# STAT3 (Signal transducer and activator of transcription 3), Gallus gallus [Q6DV79]

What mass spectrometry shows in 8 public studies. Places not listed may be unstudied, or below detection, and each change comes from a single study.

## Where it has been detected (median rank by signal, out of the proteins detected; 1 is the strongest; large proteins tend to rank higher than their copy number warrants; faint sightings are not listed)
- bursa of Fabricius (Gallus gallus with Reticuloendotheliosis virus) [no. 810 of 5600 (1 study)]
- DT40 cells [no. 1000 of 5100 (2 studies, 1000 to 1100)]
- DF-1 cells (Gallus gallus with Infectious bursal disease virus) [no. 830 of 2900 (1 study)]
- DF-1 cells [no. 860 of 2800 (1 study)]
- liver [no. 1800 of 5300 (1 study)]
- midbrain [no. 3300 of 5800 (1 study)]
- brain [no. 3700 of 6300 (1 study)]

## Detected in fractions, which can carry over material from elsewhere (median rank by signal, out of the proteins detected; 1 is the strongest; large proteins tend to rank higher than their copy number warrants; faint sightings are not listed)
- DT40 cells, chromatin [no. 1200 of 4200 (1 study)]

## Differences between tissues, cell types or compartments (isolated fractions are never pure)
- migrasomes (collagen) vs cell body [Gallus gallus embryo cells]: 1.4× higher (n=3)